## FANCD2, FA complementation group D2 in Chlorocebus sabaeus

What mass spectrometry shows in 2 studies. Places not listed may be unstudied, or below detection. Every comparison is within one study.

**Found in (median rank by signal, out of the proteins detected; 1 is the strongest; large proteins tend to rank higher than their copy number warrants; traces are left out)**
- Vero E6 cells: no. 1800 of 6100 (1 study)
- Vero E6 cells (Chlorocebus sabaeus with Severe acute respiratory syndrome coronavirus 2): no. 2900 of 6100 (1 study)
- COS-7 cells: no. 4200 of 7900 (1 study)

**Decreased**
- SARS-CoV-2 infection (24 h) vs mock [Vero E6 African green monkey kidney cells]: 1.5x (n=3)